## TG 16:0_18:1_19:0

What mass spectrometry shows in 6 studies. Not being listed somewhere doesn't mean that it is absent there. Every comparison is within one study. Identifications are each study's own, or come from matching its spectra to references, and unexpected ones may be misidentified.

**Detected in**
- liver (Mus musculus): 2 studies
- bone (Homo sapiens): 1 study
- ear skin (Mus musculus): 1 study
- liver tumor (Mus musculus): 1 study

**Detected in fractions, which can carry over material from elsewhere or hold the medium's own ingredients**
- skeletal muscle, mitochondria (Mus musculus): 1 study

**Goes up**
- liver of chow-fed mice; hepatocyte-specific Fitm2 knockout vs floxed control: 2.2× (n=5)

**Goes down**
- plasma of wild male Mozambique tilapia; pansteatitis-affected vs healthy, in males: 1.7× (n=13)
- ear skin of mice at 10 weeks of age; Spade vs wild type at 10 weeks: 4× (n=3)